## Piperidine

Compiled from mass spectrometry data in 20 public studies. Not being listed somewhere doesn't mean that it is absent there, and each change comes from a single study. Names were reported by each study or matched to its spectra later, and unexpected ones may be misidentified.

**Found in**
* skeletal muscle (Bos taurus) | 2 studies
* feces (Homo sapiens) | 2 studies
* urine (Homo sapiens) | 2 studies
* cecal contents (Mus musculus) | 2 studies
* mother bulb (Corydalis yanhusuo) | 1 study
* son bulb (Corydalis yanhusuo) | 1 study
* fruit (Eriobotrya japonica) | 1 study
* latex (Hevea brasiliensis) | 1 study
* saliva (Homo sapiens) | 1 study
* T cells (Homo sapiens) | 1 study
* IMR-90 cells (Homo sapiens) | 1 study
* blood plasma (Homo sapiens) | 1 study
* kidney (Mus musculus) | 1 study
* stomach contents (Mus musculus) | 1 study
* proximal small intestine contents (Mus musculus) | 1 study
* mid small intestine contents (Mus musculus) | 1 study
* distal small intestine contents (Mus musculus) | 1 study
* colon contents (Mus musculus) | 1 study
* rumen fluid (Ovis aries) | 1 study
* blood plasma (Rattus norvegicus) | 1 study
* cerebral cortex (Rattus norvegicus) | 1 study
* feces (microbial community with Homo sapiens) | 1 study

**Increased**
* maturity period vs expansion period, in mother bulbs of field-grown Corydalis yanhusuo: 3.6-fold (n=3)

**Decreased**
* pasture-finished vs grain-finished, in cooked pectoralis profundus muscle of Black Angus cattle: 2.3-fold (n=18)
* grass-fed (pasture-finished) vs grain-fed, in longissimus dorsi muscle (ribeye) of Black Angus cattle: 5-fold (n=8)

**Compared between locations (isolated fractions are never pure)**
* son bulb vs mother bulb, expansion period, in Corydalis yanhusuo: 2.4-fold higher (n=3)